Protein adenylyltransferase SelO, mitochondrial (Selenoo), Mus musculus

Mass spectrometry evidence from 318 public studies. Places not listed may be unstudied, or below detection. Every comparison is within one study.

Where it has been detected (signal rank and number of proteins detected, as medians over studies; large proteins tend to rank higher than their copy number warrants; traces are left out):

* hepatocytes | #1500 of 4900 (4 studies, 1200 to 3000)
* liver | #1500 of 4800 (83 studies, middle half 1300 to 1800)
* full-grown oocytes | #1600 of 4200 (1 study)
* ovary | #2100 of 6900 (2 studies, 1700 to 2600)
* distal colon | #2000 of 6000 (1 study)
* proximal colon | #2000 of 5900 (1 study)
* activated CD4+ T cells | #1800 of 4600 (2 studies, 1700 to 2000)
* thoracic aorta | #2400 of 7900 (1 study)
* intestinal crypts | #1800 of 4100 (1 study)
* lung neutrophils | #1800 of 4200 (1 study)
* mini-oocytes | #2200 of 6000 (1 study)
* quadriceps muscle | #1600 of 3100 (1 study)
* naive CD4+ T cells | #1900 of 4200 (2 studies, 1300 to 2400)
* primary hepatocytes | #2100 of 4900 (2 studies, 2000 to 2100)
* submandibular gland | #1900 of 3900 (1 study)
* diaphragm | #2400 of 6100 (1 study)
* sublingual gland | #1900 of 3900 (1 study)
* adipose tissue | #2500 of 6500 (1 study)
* kidney | #2400 of 5800 (19 studies, middle half 2100 to 2900)
* glomeruli | #3200 of 9700 (1 study)
* nucleus pulposus | #2100 of 4300 (1 study)
* thalamus | #3100 of 8800 (1 study)
* podocytes | #2800 of 7400 (1 study)
* oocytes and preimplantation embryos | #1700 of 2600 (1 study)
* brown adipose tissue | #2300 of 4700 (7 studies, 1700 to 3000)
* intestine | #3100 of 8000 (1 study)
* ileum | #2700 of 6100 (1 study)
* large intestine | #2900 of 7300 (1 study)
* kidney glomerulus | #3300 of 8800 (1 study)
* retina | #3000 of 7300 (3 studies, 2800 to 4600)
* bone marrow neutrophils | #2300 of 4100 (2 studies, 1900 to 2600)
* soleus muscle | #2500 of 4900 (2 studies, 2100 to 2900)
* heart left ventricle | #2500 of 5000 (3 studies, 2000 to 2600)
* lung tumor | #2700 of 5500 (1 study)
* stomach | #3200 of 7700 (3 studies, 2900 to 5800)
* spinal cord stem cell cultures | #2600 of 4900 (1 study)
* lung fibroblasts | #3100 of 7100 (1 study)
* prefrontal cortex | #2600 of 5100 (3 studies, 2300 to 3900)
* dorsal root ganglion | #3500 of 8800 (2 studies, 3000 to 3900)
* oocytes | #2200 of 3700 (3 studies, 1600 to 3600)
* Paneth cells | #2500 of 4600 (1 study)
* subcutaneous adipose tissue | #2900 of 6200 (2 studies, 2500 to 3300)
* CD4+ T cells | #3100 of 7100 (5 studies, 2900 to 4000)
* Paneth cells (Mus musculus with Salmonella enterica) | #2600 of 4600 (1 study)
* midbrain | #2700 of 5100 (1 study)
* pancreatic islets | #3200 of 7200 (4 studies, 2400 to 5400)
* spinal cord | #2900 of 5400 (2 studies, 2300 to 3400)
* visceral adipose tissue | #3100 of 6300 (2 studies, 2700 to 3600)
* naive CD8+ T cells | #2700 of 4700 (2 studies, 2400 to 3000)
* sciatic nerve | #3300 of 7000 (3 studies, 3000 to 3500)
* brain | #3100 of 6000 (23 studies, middle half 2700 to 3700)
* late 2-cell embryo | #2900 of 5200 (2 studies, 2600 to 3200)
* gonadal adipose tissue | #3200 of 6400 (1 study)
* striatum | #3300 of 6700 (4 studies, 3000 to 4900)
* colon | #3700 of 8200 (4 studies, 2500 to 4900)
* peritoneal macrophages | #3400 of 6800 (1 study)
* aorta | #2700 of 4200 (2 studies, 2500 to 2900)
* left ventricle | #2900 of 4900 (4 studies, 2400 to 3000)
* cecum | #2700 of 4200 (1 study)
* small intestine | #3200 of 6000 (2 studies, 2300 to 4100)
* colon (Mus musculus with Citrobacter rodentium) | #2800 of 4700 (1 study)
* cerebellum | #3200 of 6000 (5 studies, 1900 to 3600)
* astrocytes | #3500 of 6800 (2 studies, 3000 to 3900)
* right ventricle | #3000 of 4900 (3 studies, 2900 to 3200)
* cerebral cortex | #3500 of 6800 (7 studies, 2100 to 4500)
* cortico-hippocampal neurons | #2700 of 4000 (1 study)
* MII oocytes | #3100 of 5200 (2 studies, 2800 to 3400)
* mast cells | #3400 of 6600 (1 study)
* B cells | #3300 of 6000 (3 studies, 2300 to 3700)
* spleen | #3800 of 8100 (7 studies, 2200 to 4600)
* heart | #3000 of 4800 (11 studies, middle half 2900 to 3100)
* forebrain | #3700 of 7600 (1 study)
* hippocampus | #3500 of 6700 (12 studies, middle half 2700 to 4100)
* skeletal muscle | #2900 of 4600 (3 studies, 2500 to 4300)
* nucleus accumbens | #3200 of 5400 (1 study)
* subcutaneous white adipose tissue | #3400 of 6100 (3 studies, 2900 to 3500)
* splenic red pulp macrophages | #3500 of 6400 (1 study)
* brain endothelial cells | #3500 of 6400 (2 studies, 3300 to 3700)
* late 1-cell embryo | #3200 of 5200 (2 studies, 2700 to 3600)
* blood myeloid cells | #3400 of 6000 (1 study)
* epididymal white adipose tissue | #3400 of 6200 (3 studies, 2700 to 3600)
* glomerulus | #3500 of 6300 (3 studies, 3500 to 4200)
* LLC cells | #3200 of 5500 (1 study)
* kidney tubules | #3500 of 6100 (2 studies, 3100 to 3800)
* intestinal epithelial cells | #3800 of 7300 (1 study)
* sperm | #2900 of 4200 (1 study)
* right atrium | #3400 of 5500 (2 studies, 3200 to 3600)
* cardiomyocytes | #3500 of 5800 (2 studies, 3400 to 3500)
* hypothalamus | #3800 of 6700 (4 studies, 1700 to 4400)
* left atrium | #3400 of 5300 (2 studies, 3200 to 3600)
* MIN6 cells | #4300 of 8300 (1 study)
* MutuDC cells | #3800 of 6400 (1 study)
* pancreas | #4100 of 7400 (2 studies, 4000 to 4200)
* lung | #3900 of 6600 (11 studies, middle half 2900 to 4000)
* marginal zone B cells | #3300 of 4900 (1 study)
* splenic marginal zone B cells | #3400 of 4900 (1 study)
* cortex | #3900 of 6700 (1 study)
* microglia | #4000 of 7000 (5 studies, 3700 to 5600)
* spleen B cells | #3700 of 5900 (2 studies)
* CD8+ T cells | #4000 of 6700 (7 studies, 2400 to 5000)
* gonadal white adipocytes | #4300 of 7600 (1 study)
* paw skin | #4100 of 6900 (2 studies, 3900 to 4200)
* neural retina | #3900 of 6200 (2 studies, 3700 to 4100)
* colon epithelial cells | #4100 of 6800 (3 studies, 3000 to 4200)
* cortical neurons | #4600 of 8600 (1 study)
* forearm bone | #4000 of 6400 (1 study)
* C2C12 cells | #4300 of 7200 (1 study)
* spinal cord macrophages | #4600 of 8400 (1 study)
* embryonic fibroblasts | #4200 of 6900 (9 studies, middle half 3600 to 4700)
* hippocampal neurons | #4300 of 7300 (2 studies, 3400 to 5200)
* T cells | #4200 of 6800 (2 studies, 4000 to 4300)
* embryonic cerebral cortex | #4000 of 6200 (2 studies, 3500 to 4500)
* liver sinusoidal endothelial cells | #4100 of 6500 (1 study)
* hematopoietic progenitor cells | #4100 of 6600 (1 study)
* activated B cells | #4500 of 7800 (2 studies, 4200 to 4800)
* γδT17 cells | #4100 of 6100 (1 study)
* femur | #4100 of 6200 (1 study)
* testis | #4900 of 8600 (3 studies, 3800 to 5500)
* blood progenitor cells | #4800 of 8300 (1 study)
* Th17 cells | #4100 of 6000 (1 study)
* pelvis | #4200 of 6100 (1 study)
* IMG microglial cells | #4700 of 7300 (1 study)
* spermatocytes | #4600 of 7000 (1 study)
* bone marrow | #4800 of 7600 (2 studies, 3800 to 5800)
* NIH-3T3 cells | #4500 of 6800 (1 study)
* bone marrow inflammatory monocytes | #4600 of 6700 (1 study)
* embryo head | #4900 of 7400 (1 study)
* hepatoma cells | #5300 of 8600 (1 study)
* thymus | #5100 of 7900 (2 studies, 4900 to 5300)
* primary neurons | #5500 of 9200 (1 study)
* bone marrow-derived macrophages | #5200 of 8000 (2 studies, 4900 to 5600)
* posterior presomitic mesoderm | #5200 of 7800 (1 study)
* fibroblasts | #5500 of 7900 (1 study)

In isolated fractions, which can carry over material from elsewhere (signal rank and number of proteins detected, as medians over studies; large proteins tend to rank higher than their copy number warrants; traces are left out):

* liver, cytoplasm | #1200 of 6600 (1 study)
* brown adipose tissue, mitochondria | #1200 of 4300 (1 study)
* liver, nuclear extract | #1500 of 6500 (1 study)

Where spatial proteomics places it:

* cytoplasm (UniProt gives mitochondrion) | liver

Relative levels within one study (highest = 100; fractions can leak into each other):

* liver 100, kidney 83, brain 46
* kidney 100, spleen 37, thymus 25
* liver 100, kidney 48, brain 35
* liver 100, kidney 74, small intestine 64, large intestine 54, down to spleen 32
* dorsal spinal cord 100, dorsal root ganglion 74, sciatic nerve 57, paw skin 42

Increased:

* 4 weeks vs 1 week of age, in brain of C57BL/6J mice: 1.5x (n=9)
* Elp3 knockout vs control, both DMSO, in mouse EPP2 pancreatic cancer cells with doxycycline-induced Cas9: 1.5x (n=5)
* 4 weeks vs 1 week of age, in kidney of C57BL/6J mice: 2.1x (n=10)
* NPLC0393 vs no NPLC0393, both with CCl4, in liver of male C57BL/6 mice: 1.4x (n=3)
* IMT vs vehicle, both on a chow diet, in ultrapure mitochondria isolated from liver of adult male C57BL/6N mice on a chow diet: 1.6x (n=3)
* 4 weeks vs 1 week of age, in liver of C57BL/6J mice: 1.8x (n=10)
* p62 S351A knock-in vs p62 wild type, both with hepatocyte Atg7 knockout, in cytoplasmic fraction of livers from 3-month-old C57BL/6 mice: 1.7x
* p62 T352A knock-in vs p62 wild type, both with hepatocyte Atg7 knockout, in cytoplasmic fraction of livers from 3-month-old C57BL/6 mice: 1.9x
* postnatal day 10 vs day 5, in oocytes isolated from mouse ovaries: 1.9x (n=6)
* 24 h 2D culture of primary hepatocytes vs whole liver, in primary hepatocytes isolated from liver of adult male C57BL/6NTac mice and 2D-cultured vs liver of adult male C57BL/6NTac mice: 1.7x (n=8)
* 4 weeks vs 1 week of age, in spleen of C57BL/6J mice: 1.7x (n=10)

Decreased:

* LPS + IL-4 stimulation vs naive, in primary B cells from mouse lymph nodes, activated in culture: 1.8x (n=3)
* anti-CD40 + IL-4 (40 h) vs naive, in B cells purified from lymph nodes of adult C57BL/6 mice: 1.9x (n=3)
* anti-IgM (40 h) vs naive, in B cells purified from lymph nodes of adult C57BL/6 mice: 3x (n=3)
* anti-IgM + anti-CD40 (40 h) vs naive, in B cells purified from lymph nodes of adult C57BL/6 mice: 4.4x (n=3)
* anti-IgM + anti-CD40 + IL-4 (40 h) vs naive, in B cells purified from lymph nodes of adult C57BL/6 mice: 2.6x (n=3)
* anti-IgM + IL-4 (40 h) vs naive, in B cells purified from lymph nodes of adult C57BL/6 mice: 2.1x (n=3)
* blastocyst vs full-grown oocyte, in blastocysts from C57BL/6J female x PWK/PhJ male mice, cultured in vitro from 8-cell embryos vs full-grown oocytes of C57BL/6J female mice: 7.3x (n=2)
* Compound 27 Elovl1 inhibitor (7 days) vs vehicle, in membrane fraction of bone marrow cells from INR leukemic mice co-cultured with bone marrow endothelial cells: 1.8x (n=3)
* CD3/CD28 stimulation for 48 h vs not stimulated, Foxk1 knockout, in CD8+ T cells from wild-type mice: 2.7x (n=4)
* DSS colitis day 10 vs healthy, in decellularized extracellular matrix of colon from mice: quantified only in healthy (n=5)
* wild-type C. rodentium-attached cells (6 dpi) vs uninfected, in EpCAM+ colonic epithelial cells sorted from distal colon of C57BL/6 mice: 1.5x (n=3)
* CRM12 C. rodentium-attached cells (6 dpi) vs uninfected, in EpCAM+ colonic epithelial cells sorted from distal colon of C57BL/6 mice: 1.3x (n=3)
* heterozygous Chchd10 mutant knock-in vs wild type, in heart tissue of mice: 1.3x (n=4)
* 6-AN/Cys@ZIF-8 (24 h) vs untreated, in mouse Hepa1-6 hepatoma cells: 1.5x (n=4)
* wild-type Citrobacter rodentium infection vs uninfected, in intestinal epithelial cells isolated from the colon of mice: 1.5x (n=2)
* unilateral ureteral obstruction vs sham operation, in kidney of adult mice: quantified only in Sham (n=5)
* DEN-induced tumor vs saline-treated liver, in mitochondria isolated from liver of adult C3H/HeJ mice: 1.6x (n=8)
* DEN-induced tumor vs nontumor tissue of DEN-treated mice, in mitochondria isolated from liver of adult C3H/HeJ mice: 2.1x (n=9)
* CCl4 vs olive oil control, in liver of male C57BL/6 mice: 1.5x (n=3)
* hepatocyte Tsc1 knockout with RagA GTP vs wild type, in livers of adult female mice after 24 h fasting: 1.4x (n=4)
* hepatocyte-specific Atg7 knockout vs control, in cytoplasmic fraction of livers from 3-month-old C57BL/6 mice: 2.6x
* hepatocyte Atg7 knockout with p62 S351A vs control, in cytoplasmic fraction of livers from 3-month-old C57BL/6 mice: 1.5x
* low arginine vs normal arginine medium, both with DMSO, in mouse MBEC4 brain microvascular endothelial cells: 1.8x (n=3)
* 4F mini-oocytes (day 21) vs in vivo fully grown oocytes, in oocyte-like cells (mini-oocytes) induced in culture from mouse embryonic stem cells vs fully grown oocytes collected from ovaries of mice: 1.6x (n=3)

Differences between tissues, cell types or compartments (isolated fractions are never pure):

* kidney vs liver, in Mus musculus mitochondria: 2.6x lower (n=5)
* kidney vs brain, in Mus musculus: 1.8x higher (n=2)
* kidney vs brain, in Mus musculus: 1.4x higher (n=2)
* kidney vs liver, ZT4, in Mus musculus nuclear extract: 3.4x lower (n=3)
* kidney vs liver, ZT7, in Mus musculus nuclear extract: 1.9x lower (n=3)
* kidney vs liver, ZT10, in Mus musculus nuclear extract: 3.2x lower (n=3)
* liver vs brain, in Mus musculus: 2.2x higher (n=2)
* liver vs brain, in Mus musculus: 2.8x higher (n=2)
* lung vs kidney, in Mus musculus: quantified only in kidney (n=3)
* lung vs liver, ZT7, in Mus musculus nuclear extract: 3.6x lower (n=3)
* lung vs liver, ZT10, in Mus musculus nuclear extract: 9.8x lower (n=3)
* thymus vs spleen, in Mus musculus: 1.6x lower (n=3)